**Dihydroxyacetone phosphate acyltransferase (GNPAT) in Homo sapiens (entries 1 to 266 of 533)**

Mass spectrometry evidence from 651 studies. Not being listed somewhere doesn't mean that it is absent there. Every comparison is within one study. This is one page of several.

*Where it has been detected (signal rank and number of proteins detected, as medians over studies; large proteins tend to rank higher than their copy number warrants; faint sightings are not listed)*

  patient-derived tumoroids; #680 of 6600 (1 study)
  intestinal epithelial cell monolayers; #730 of 5500 (1 study)
  ovarian clear cell carcinoma cells; #920 of 6100 (1 study)
  enteroids; #950 of 6300 (1 study)
  proximal tubular epithelial cells; #950 of 6400 (1 study)
  AGS cells; #870 of 5300 (3 studies, 840 to 2700)
  TT cells; #1100 of 8100 (1 study)
  K029A cells; #1100 of 6600 (1 study)
  liver spheroids; #1000 of 5900 (1 study)
  N/TERT-1 keratinocytes; #1200 of 6900 (1 study)
  LN-229 cells; #500 of 1100 (1 study)
  cultured adipocytes; #1200 of 6000 (1 study)
  NUGC-4 cells; #780 of 2300 (1 study)
  sperm; #1200 of 5000 (4 studies, 930 to 1400)
  THP-1 macrophages (Homo sapiens with Vaccinia virus); #1500 of 7200 (1 study)
  cultured breast cell line; #1500 of 6900 (1 study)
  HepaRG cells; #850 of 2400 (1 study)
  A549 cells (Homo sapiens with Human adenovirus C serotype 5); #1400 of 5600 (1 study)
  induced hepatocytes; #1400 of 5900 (1 study)
  Huh7 cells (Homo sapiens with Severe acute respiratory syndrome coronavirus 2); #1600 of 7600 (1 study)
  LS180 cells; #1900 of 11000 (1 study)
  fibroblasts (Homo sapiens with Human betaherpesvirus 5); #1500 of 6900 (1 study)
  NALM-6 cells; #1700 of 8100 (1 study)
  OV231 cells; #1600 of 7200 (1 study)
  Hep3B2.1-7 cells; #1600 of 6600 (1 study)
  HFFF2 cells (Homo sapiens with Human betaherpesvirus 5); #1600 of 6800 (1 study)
  cervical squamous cell carcinoma cells; #1600 of 6300 (1 study)
  iPSC-derived endothelial cells; #1600 of 6700 (1 study)
  ARPE-19 cells; #1800 of 8300 (1 study)
  iPSC-derived neural cells; #1900 of 8300 (1 study)
  Huh7 cells (Homo sapiens with SARS coronavirus); #1700 of 6500 (1 study)
  NCI-H929 cells; #1900 of 8500 (1 study)
  A549 cells (Homo sapiens with Simian adenovirus Y25 with Severe acute respiratory syndrome coronavirus 2); #1700 of 6400 (1 study)
  A549-hACE2 cells; #1700 of 6700 (1 study)
  A549-hACE2 cells (Homo sapiens with Severe acute respiratory syndrome coronavirus 2); #1700 of 6700 (1 study)
  Hs 578T cells; #1600 of 5800 (1 study)
  293T cells; #1900 of 7600 (1 study)
  kidney tubular epithelial cells; #2100 of 9200 (1 study)
  Caco-2 cells; #1500 of 4900 (6 studies, 1200 to 3100)
  SF188 cells; #1200 of 2800 (1 study)
  germinal vesicle oocytes; #1700 of 6000 (1 study)
  HL-60 cells; #1700 of 5800 (2 studies)
  293T cells (Homo sapiens with Severe acute respiratory syndrome coronavirus 2); #2000 of 7600 (1 study)
  valve interstitial cells; #2000 of 7600 (1 study)
  pleura; #1700 of 5500 (1 study)
  giant cell tumor of bone cells; #1900 of 7000 (1 study)
  Huh7 cells (Homo sapiens with MERS coronavirus); #1900 of 6900 (1 study)
  osteoblasts; #1900 of 7100 (1 study)
  D283 Med cells; #2200 of 9600 (1 study)
  low-grade serous ovarian cancer cells; #1300 of 3400 (1 study)
  2-cell embryo; #1800 of 6100 (1 study)
  MRC-5 cells; #1800 of 5900 (1 study)
  PEO1 cells; #1900 of 6300 (1 study)
  MRC-5 cells (Homo sapiens with Simian adenovirus Y25 with Severe acute respiratory syndrome coronavirus 2); #1800 of 5900 (1 study)
  SW1463 cells; #2200 of 8600 (1 study)
  SNU-423 cells; #2000 of 6600 (1 study)
  HFFF2 cells; #2000 of 6700 (1 study)
  Huh7 cells; #2100 of 7300 (10 studies, middle half 1800 to 2600)
  intestinal organoid monolayers (Homo sapiens with microbial community); #2000 of 6300 (1 study)
  THP-1 macrophages; #1700 of 4800 (8 studies, middle half 1600 to 2400)
  HFFF-TERT fibroblasts (Homo sapiens with Human betaherpesvirus 5); #2100 of 7000 (2 studies)
  myocardium; #2000 of 6000 (1 study)
  RH36 cells; #1600 of 4300 (1 study)
  KCNR cells; #2400 of 8700 (1 study)
  skeletal muscle; #1800 of 5100 (1 study)
  pancreatic tumor; #2300 of 8200 (2 studies, 2100 to 2500)
  MAST109 cells; #2400 of 8700 (1 study)
  BJ fibroblasts; #1300 of 2500 (1 study)
  HFFF-TERT fibroblasts (Homo sapiens with Vaccinia virus); #2200 of 6900 (2 studies, 2000 to 2300)
  BT-20 cells; #2400 of 8100 (1 study)
  OCI-AML2 cells; #1900 of 5200 (2 studies, 1700 to 2100)
  jejunal enteroids; #2100 of 6700 (1 study)
  HFFF-TERT fibroblasts; #2200 of 6900 (2 studies, 2000 to 2300)
  HEK293 Flp-In cells; #2400 of 8400 (1 study)
  UT-7 cells; #2000 of 5900 (1 study)
  iPSC-derived neuronal cells; #2300 of 7600 (1 study)
  MelJuSo cells; #2200 of 6700 (1 study)
  NCI-H660 cells; #2600 of 9500 (1 study)
  fibroblasts (Homo sapiens with human cytomegalovirus); #2200 of 6600 (1 study)
  A549 cells (Homo sapiens with Influenza B virus); #2000 of 5300 (1 study)
  MCF10A cells; #2100 of 6300 (7 studies, 1600 to 4100)
  HSMM-C3 cells; #1700 of 4100 (1 study)
  fibroblasts (Homo sapiens with Murine respirovirus); #2300 of 7300 (1 study)
  renal proximal tubular epithelial cells (Homo sapiens with BK polyomavirus); #2400 of 7500 (1 study)
  bone marrow mesenchymal stem cells; #2000 of 5500 (2 studies, 1600 to 2500)
  Mast97 cells; #2600 of 8700 (1 study)
  HFFF-TERT fibroblasts (Homo sapiens with human cytomegalovirus); #2100 of 5800 (1 study)
  iPSC-derived retinal pigment epithelium; #2400 of 7600 (1 study)
  renal proximal tubular epithelial cells; #2400 of 7500 (1 study)
  Jurkat cells; #2300 of 7000 (10 studies, middle half 1800 to 3300)
  gastric cancer cell lines; #2400 of 7500 (1 study)
  colorectal cancer organoids; #2200 of 6200 (3 studies, 180 to 3200)
  JJN-3 cells; #2600 of 8400 (1 study)
  osteosarcoma cells; #2400 of 7100 (1 study)
  organotypic epidermis; #2300 of 6700 (1 study)
  RT-112 cells; #1400 of 2600 (1 study)
  U1 cells (Homo sapiens with Human immunodeficiency virus 1); #2300 of 6400 (1 study)
  Calu-3 cells; #2500 of 7400 (2 studies, 1600 to 3300)
  urothelial cells; #2500 of 7500 (1 study)
  mesangial cells; #2400 of 6800 (1 study)
  urothelial cells (Homo sapiens with BK polyomavirus); #2500 of 7500 (1 study)
  COR-L24 cells; #2700 of 8500 (1 study)
  hepatic stellate cells; #2400 of 6400 (1 study)
  U937 cells; #2200 of 5800 (5 studies, 1500 to 2900)
  SH-SY5Y cells; #2700 of 8000 (10 studies, middle half 2000 to 3500)
  T-ALL cells; #2600 of 7500 (1 study)
  DAOY cells; #2300 of 5900 (2 studies, 1700 to 2900)
  ML-2 cells; #2300 of 5800 (1 study)
  SNU-C5 cells (Homo sapiens with Escherichia coli); #2800 of 9100 (1 study)
  1321N1 cells; #3100 of 11000 (1 study)
  fibroblasts; #2600 of 7000 (4 studies, 2000 to 2700)
  liver sinusoidal endothelial cells; #2500 of 6800 (1 study)
  KG-1 cells; #2400 of 6000 (1 study)
  HCCLM3 cells; #2300 of 5800 (1 study)
  VM-Cub-1 cells; #1500 of 2400 (1 study)
  induced neurons; #2700 of 7600 (3 studies, 2600 to 3800)
  SIG-M5 cells; #2400 of 5800 (1 study)
  neural stem cells; #2800 of 8400 (2 studies, 2600 to 3100)
  differentiated neural progenitor cells; #2400 of 5900 (1 study)
  SNU-C5 cells; #2800 of 8000 (1 study)
  SKM-1 cells; #2400 of 6000 (1 study)
  AML blasts; #2400 of 5800 (2 studies, 1600 to 3200)
  heart left ventricle; #2300 of 5600 (2 studies, 1300 to 3400)
  Ewing sarcoma xenograft tumors (Homo sapiens with Mus musculus); #2300 of 5600 (1 study)
  prefrontal cortex; #2900 of 8500 (1 study)
  retinal pigment epithelium; #2700 of 7100 (1 study)
  AsPC-1 cells; #2600 of 6700 (1 study)
  colon cancer cells; #2500 of 6100 (1 study)
  placenta barrier model; #2700 of 7000 (1 study)
  A549 cells (Homo sapiens with Influenza A virus); #2700 of 7100 (4 studies, 1600 to 3800)
  MM6 cells; #2500 of 5900 (1 study)
  iPSC-derived astrocytes (Homo sapiens with JC polyomavirus); #2800 of 7600 (1 study)
  Flp-In 293 cells; #2800 of 7700 (1 study)
  pericytes; #2600 of 6500 (1 study)
  Ishikawa cells; #2400 of 5400 (2 studies, 2100 to 2600)
  bile duct; #2200 of 4600 (1 study)
  differentiated neurons; #1800 of 3200 (1 study)
  GSC456 glioblastoma stem cells; #2700 of 7000 (1 study)
  hepatocyte spheroids; #1900 of 3200 (3 studies, 1600 to 2000)
  H460 cells; #2700 of 6500 (1 study)
  OCI-AML5 cells; #2500 of 5900 (1 study)
  T-REx-293 cells; #2800 of 7100 (2 studies, 2500 to 3000)
  MDA-MB-468 cells; #3100 of 8800 (2 studies, 3000 to 3200)
  HT-1080 cells; #2700 of 6600 (4 studies, 1700 to 3100)
  foreskin fibroblasts; #2800 of 7200 (1 study)
  cultured cancer cells; #3000 of 8300 (1 study)
  A549-ACE2 cells (Homo sapiens with Severe acute respiratory syndrome coronavirus 2); #2600 of 6000 (2 studies, 1700 to 3500)
  A549 cells; #2800 of 6900 (21 studies, middle half 2300 to 3600)
  limbal epithelial stem cells; #2100 of 4100 (1 study)
  Kasumi-1 cells; #2400 of 5200 (2 studies, 2300 to 2500)
  mesenchymal stem cells; #2800 of 6900 (2 studies, 1600 to 4000)
  22Rv1 cells; #2700 of 6300 (4 studies, 2300 to 3000)
  bone marrow stromal stem cells; #2000 of 3700 (1 study)
  HCT116 cells; #2800 of 6700 (17 studies, middle half 2100 to 3400)
  hepatocytes; #2200 of 4300 (6 studies, 1600 to 2700)
  THP-1 cells (Homo sapiens with Semliki Forest virus); #2400 of 4900 (1 study)
  stem cell-derived cerebral organoids; #2500 of 5600 (1 study)
  THP-1 cells; #2600 of 5900 (12 studies, middle half 2300 to 2700)
  astrocytes; #2500 of 5600 (1 study)
  GP2d cells; #2700 of 6200 (1 study)
  BE(2)-C cells; #3000 of 7400 (1 study)
  brain organoids (Homo sapiens with Oropouche virus); #2500 of 5200 (1 study)
  peripheral blood leukemia cells; #2600 of 5600 (3 studies, 2500 to 3000)
  OCI-AML3 cells; #2300 of 4300 (3 studies, 2200 to 2700)
  bladder cancer cell lines; #2400 of 4900 (1 study)
  PLB-985 cells; #2700 of 5900 (1 study)
  Caco-2 cells (Homo sapiens with Severe acute respiratory syndrome coronavirus 2); #2500 of 5100 (4 studies, 1600 to 2600)
  SW480 cells; #3200 of 8200 (4 studies, 2600 to 4900)
  SeAx cells; #2100 of 3500 (1 study)
  embryoid bodies; #3000 of 7200 (1 study)
  jejunal enterocytes; #2800 of 6200 (1 study)
  Mono-Mac-6 cells; #2700 of 6000 (1 study)
  HaCaT cells; #3200 of 8400 (3 studies, 3200 to 5100)
  H441 cells; #3100 of 7600 (3 studies, 1400 to 5400)
  testis; #2700 of 5700 (1 study)
  blood neutrophils; #2300 of 4200 (4 studies, 2000 to 3100)
  lung microvascular endothelial cells; #2400 of 4600 (1 study)
  platelets; #2200 of 3800 (2 studies)
  A673 cells; #2800 of 5900 (2 studies, 2000 to 3500)
  glioblastoma cells; #3400 of 8700 (2 studies, 2500 to 4200)
  iPSC-derived microglia; #3000 of 6700 (2 studies, 2500 to 3400)
  LS1034 cells; #3200 of 7900 (1 study)
  Panc 10.05 cells; #2700 of 5500 (1 study)
  SU.86.86 cells; #3200 of 7900 (1 study)
  Calu-3 cells (Homo sapiens with Severe acute respiratory syndrome coronavirus 2); #3100 of 7400 (3 studies, 1800 to 3300)
  CD4+ T cells; #3200 of 7700 (2 studies, 2100 to 4300)
  ME-1 cells; #2800 of 5800 (1 study)
  U-87 MG cells; #3100 of 7400 (3 studies, 1400 to 4400)
  embryonic stem cells; #3300 of 8100 (4 studies, 2100 to 4500)
  NCI-H1568 cells; #3100 of 7200 (1 study)
  granulosa cells; #2500 of 4600 (1 study)
  iPSC-derived cortical neurons; #2700 of 5500 (2 studies, 1200 to 4300)
  iPSC-derived cardioids; #2500 of 4600 (1 study)
  induced pluripotent stem cells; #3200 of 7700 (12 studies, middle half 2400 to 4100)
  K562 cells; #3100 of 7000 (15 studies, middle half 2100 to 3800)
  astrocytes (Homo sapiens with Human immunodeficiency virus 1 with Severe acute respiratory syndrome coronavirus 2); #2800 of 5600 (1 study)
  low-density neutrophils; #2100 of 3200 (1 study)
  OV81.2 cells; #3100 of 7200 (1 study)
  midbrain organoids; #2900 of 6300 (1 study)
  liver; #2600 of 5000 (12 studies, middle half 2200 to 3400)
  HUVEC; #3000 of 6500 (5 studies, 2200 to 5400)
  cerebral organoids; #2900 of 6100 (4 studies, 2200 to 3200)
  diffuse intrinsic pontine glioma cells; #2100 of 3300 (1 study)
  PSN1 cells; #3500 of 8900 (1 study)
  NB1 cells; #3400 of 8300 (2 studies, 2700 to 4100)
  CHME3 cells; #2300 of 3800 (1 study)
  cortical organoids; #2600 of 4900 (3 studies, 1800 to 2700)
  pancreatic cancer cells; #3000 of 6300 (3 studies, 1200 to 3200)
  QH cells; #2200 of 3500 (1 study)
  PL-21 cells; #2800 of 5700 (1 study)
  pancreatic tumor epithelium; #2100 of 3200 (1 study)
  EOL-1 cells; #2900 of 5900 (1 study)
  astrocytes (Homo sapiens with Severe acute respiratory syndrome coronavirus 2); #2800 of 5600 (1 study)
  RKO cells; #3200 of 7000 (5 studies, 2300 to 4300)
  iPS cells; #2500 of 4300 (3 studies, 2100 to 5500)
  Ewing sarcoma cells; #3200 of 7300 (1 study)
  MM.1S cells; #2800 of 5600 (8 studies, middle half 2500 to 3500)
  MIA PaCa-2 cells; #3000 of 6100 (8 studies, middle half 2600 to 3000)
  RPMI-8226 cells; #3000 of 6200 (2 studies, 2700 to 3300)
  SK-MEL-28 cells; #4000 of 11000 (1 study)
  RD cells; #3400 of 7700 (2 studies, 2100 to 4600)
  iPSC-derived neurons; #3300 of 7500 (4 studies, 2500 to 4200)
  HEK293 cells; #3200 of 7100 (32 studies, middle half 2400 to 4100)
  RS4;11 cells; #2900 of 5800 (1 study)
  HEK293T cells; #3100 of 6300 (28 studies, middle half 2700 to 3700)
  vertebra bone marrow; #2800 of 5400 (1 study)
  dermal microvascular endothelial cells; #3200 of 6700 (2 studies, 2500 to 3900)
  SW620 cells; #3300 of 7200 (2 studies, 3200 to 3400)
  peripheral blood mononuclear cells; #3000 of 6100 (2 studies, 2700 to 3300)
  patient-derived glioblastoma cells; #2500 of 4100 (1 study)
  pericytes (Homo sapiens with Human immunodeficiency virus 1 with Severe acute respiratory syndrome coronavirus 2); #3100 of 6500 (1 study)
  NT2-D1 cells; #2700 of 5000 (1 study)
  skin fibroblasts; #3000 of 5900 (2 studies, 2000 to 4000)
  KBM-7 cells; #3400 of 7500 (1 study)
  A375 cells; #3300 of 7000 (6 studies, 2200 to 5000)
  pelvis bone marrow; #2900 of 5500 (1 study)
  OVCAR-3 cells; #3600 of 8700 (2 studies, 1700 to 5500)
  TEX cells; #3200 of 6800 (1 study)
  SK-N-BE(2) cells; #3200 of 6600 (2 studies, 3100 to 3300)
  A2780 cells; #3400 of 7600 (2 studies, 2800 to 4000)
  BT-549 cells; #3300 of 7200 (2 studies, 2900 to 3800)
  KM12 cells; #2600 of 4300 (1 study)
  LGG275 astrocytoma cells; #2900 of 5300 (1 study)
  keratinocytes; #2500 of 3900 (2 studies, 2400 to 2500)
  KM12L4a cells; #3000 of 5600 (1 study)
  PC-3 cells; #3400 of 7500 (5 studies, 1900 to 3900)
  ovarian tumor; #3700 of 8900 (1 study)
  colon organoids; #2900 of 5400 (2 studies, 1700 to 4100)
  breast; #3000 of 5900 (1 study)
  HMC3 cells; #3600 of 8200 (1 study)
  hESC-derived organoids; #3400 of 7200 (1 study)
  T cells; #2900 of 5100 (1 study)
  NCI-H1975 cells; #3600 of 7900 (1 study)
  Ramos cells; #3300 of 6700 (2 studies, 2800 to 3800)
  left ventricle; #3300 of 6700 (2 studies, 2900 to 3700)
  head and neck squamous cell carcinoma tumor; #3900 of 9200 (1 study)
  1BR3-hTERT cells; #3500 of 7400 (1 study)
  PANC-1 cells; #3400 of 7200 (4 studies, 2400 to 4400)
  iPSC-derived astrocytes; #3400 of 6800 (4 studies, 1100 to 4700)
  soleus muscle; #2400 of 3600 (1 study)
  pericytes (Homo sapiens with Severe acute respiratory syndrome coronavirus 2); #3300 of 6500 (1 study)
  AML cells; #3200 of 6300 (2 studies, 3100 to 3400)
  hTERT RPE-1 cells; #3600 of 7800 (2 studies, 2200 to 5000)
  HFF cells infected with parasites (Toxoplasma gondii with Homo sapiens); #2600 of 4000 (1 study)
  LS174T cells; #3200 of 6000 (1 study)
  MOLM-13 cells; #3600 of 7600 (2 studies, 3000 to 4100)